# Spag1 (Sperm-associated antigen 1) in Mus musculus [Q80ZX8]

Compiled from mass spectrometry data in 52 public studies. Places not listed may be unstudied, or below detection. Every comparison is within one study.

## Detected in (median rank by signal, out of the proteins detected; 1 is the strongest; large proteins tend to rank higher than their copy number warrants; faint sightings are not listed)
round spermatids; #1100 of 6100 (2 studies, 790 to 1400)
late 2-cell embryo; #1200 of 5200 (2 studies, 1000 to 1300)
late 1-cell embryo; #1200 of 5200 (2 studies, 1100 to 1300)
MII oocytes; #1300 of 5200 (3 studies, 880 to 1500)
1-cell embryo; #940 of 2500 (1 study)
2-cell embryo; #900 of 2200 (1 study)
4-cell embryo; #1200 of 3600 (2 studies, 980 to 1400)
femur; #1700 of 6200 (1 study)
full-grown oocytes; #1200 of 3200 (2 studies, 970 to 1500)
oocytes; #1200 of 2800 (4 studies, 410 to 1700)
8-cell embryo; #1500 of 3900 (2 studies, 1200 to 1700)
testis; #1800 of 5500 (6 studies, 810 to 5100)
pelvis; #1900 of 6100 (1 study)
oocytes and preimplantation embryos; #1300 of 2600 (1 study)
forearm bone; #2100 of 6400 (1 study)
morula; #1900 of 4300 (2 studies, 1800 to 2000)
calvaria; #2300 of 4600 (1 study)
spermatogonia; #2800 of 5900 (2 studies, 2600 to 3000)
mini-oocytes; #3000 of 6000 (1 study)
spermatocytes; #3300 of 7000 (1 study)
cerebellum; #3500 of 6600 (5 studies, 1800 to 4600)
brain; #3900 of 7500 (9 studies, middle half 3800 to 4200)
hippocampus; #4000 of 7600 (2 studies, 3800 to 4200)
paw skin; #3900 of 6900 (2 studies, 3100 to 4700)
thalamus; #4400 of 8800 (1 study)
hypothalamus; #3900 of 6600 (2 studies, 3700 to 4200)
cortex; #4000 of 6700 (1 study)
ovary; #4000 of 5900 (1 study)
striatum; #4800 of 8300 (2 studies, 3700 to 5900)
pancreatic islets; #5100 of 8500 (2 studies, 4600 to 5500)
forebrain; #5200 of 7600 (1 study)
lung; #6200 of 9700 (1 study)
kidney; #6400 of 11000 (1 study)
liver; #7100 of 11000 (1 study)

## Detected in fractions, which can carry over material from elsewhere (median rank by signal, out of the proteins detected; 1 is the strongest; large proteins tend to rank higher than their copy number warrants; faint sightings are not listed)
bone marrow, cytoplasm; #2200 of 8000 (1 study)

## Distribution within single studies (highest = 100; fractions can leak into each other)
late 2-cell embryo 100, late 1-cell embryo 97, 4-cell embryo 86, MII oocytes 82, down to blastocyst 21
brain 100, kidney 34, liver 25
cerebellum 100, tectum 68, striatum 30, frontal cortex 28, down to olfactory bulb 15

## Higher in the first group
postnatal day 5 vs day 2 — oocytes isolated from mouse ovaries — 4.7-fold (n=6)
postnatal day 10 vs day 5 — oocytes isolated from mouse ovaries — 1.8-fold (n=6)
hypoxia vs normoxia, wild type — murine T cells — 2.4-fold (n=4)

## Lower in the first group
blastocyst vs full-grown oocyte — blastocysts from C57BL/6J female x PWK/PhJ male mice, cultured in vitro from 8-cell embryos vs full-grown oocytes of C57BL/6J female mice — quantified only in Full-grown oocyte (n=2)
4F mini-oocytes (day 21) vs in vivo fully grown oocytes — oocyte-like cells (mini-oocytes) induced in culture from mouse embryonic stem cells vs fully grown oocytes collected from ovaries of mice — 3.8-fold (n=3)
8F mini-oocytes (day 21) vs in vivo fully grown oocytes — oocyte-like cells (mini-oocytes) induced in culture from mouse embryonic stem cells vs fully grown oocytes collected from ovaries of mice — 4.4-fold (n=3)
imiquimod with vehicle gel vs vehicle gel only — back skin of adult mice — 1.6-fold (n=6)

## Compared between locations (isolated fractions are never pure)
cerebellum vs frontal cortex — Mus musculus — 3.5-fold higher (n=8)
dorsal spinal cord vs dorsal root ganglia — Mus musculus — quantified only in Spinal cord (n=6)
kidney vs brain — Mus musculus — 3-fold lower (n=2)
liver vs brain — Mus musculus — 4.1-fold lower (n=2)

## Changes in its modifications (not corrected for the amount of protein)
S739 and/or S740 phosphorylation (Q80ZX8): HBSS starvation (1 h) vs fed DMEM, in ULK1-re-expressing cells — ULK1/ULK2 double knockout mouse embryonic fibroblasts — 1.6-fold higher (n=5)
S739 and/or S740 phosphorylation (Q80ZX8): 72 h of epiblast-like cell induction vs untreated — mouse embryonic stem cells (E14TG2a) differentiated towards epiblast-like cells — 2.1-fold higher (n=4)